== Streptococcus pneumoniae Manganese ABC transporter substrate-binding lipoprotein PsaA (psaA) ==

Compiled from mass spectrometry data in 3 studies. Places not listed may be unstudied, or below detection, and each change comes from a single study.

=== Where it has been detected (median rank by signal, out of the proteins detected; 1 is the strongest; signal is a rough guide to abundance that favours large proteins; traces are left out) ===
  cultured cells  #360 of 1000 (3 studies, 220 to 690)

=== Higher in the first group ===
  in vivo-mimicking metal medium (IVM-CDM) vs standard CDM — Streptococcus pneumoniae strain BHN100 cultured to exponential phase — 38× (n=3)
  in vivo-mimicking metal medium (IVM-CDM) vs standard CDM — Streptococcus pneumoniae strain BHN418 cultured to exponential phase — 32× (n=3)
  RPMI with glucose vs serum — cultures of Streptococcus pneumoniae strain 180-15 — 2.8× (n=6)
  RPMI with galactose vs serum — cultures of Streptococcus pneumoniae strain 180-15 — 3.9× (n=6)
  RPMI with galactose vs serum — cultures of Streptococcus pneumoniae strain 180-2 — 4.4× (n=6)
  RPMI with glucose vs serum — cultures of Streptococcus pneumoniae strain 4496 — 2.9× (n=6); this study has 5 more such comparisons